# fadA 3-ketoacyl-CoA thiolase in Pseudomonas aeruginosa [Q9HZJ3]

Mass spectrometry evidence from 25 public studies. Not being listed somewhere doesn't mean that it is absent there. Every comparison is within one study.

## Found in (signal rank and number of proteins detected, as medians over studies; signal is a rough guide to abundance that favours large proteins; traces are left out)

pellicle biofilm; #200 of 1800 (1 study)
cultured cells; #370 of 2600 (20 studies, middle half 270 to 620)
intracellular in epithelial cells (Pseudomonas aeruginosa with Homo sapiens); #570 of 4200 (1 study)
cultured cells (Pseudomonas aeruginosa with Pseudomonas phage WCHPA-P1); #760 of 3400 (1 study)
cultured cells (Pseudomonas aeruginosa with Pseudomonas phage phiKZ); #720 of 3000 (2 studies, 550 to 900)

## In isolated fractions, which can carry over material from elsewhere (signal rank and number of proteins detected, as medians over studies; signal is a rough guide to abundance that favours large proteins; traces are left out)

cultured cells, extracellular vesicles; #200 of 1800 (1 study)
cultured cells, soluble fraction; #360 of 2200 (1 study)
cultured cells, membranes; #520 of 3600 (1 study)

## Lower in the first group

Pseudomonas aeruginosa UCBPP-PA14 cells in MOPS minimal medium; nutrient-replete growth vs 48 h nitrogen starvation: 1.8-fold (n=4)
Pseudomonas aeruginosa PAO1 cells; 10 µM D3 vs DMSO: 1.5-fold (n=4)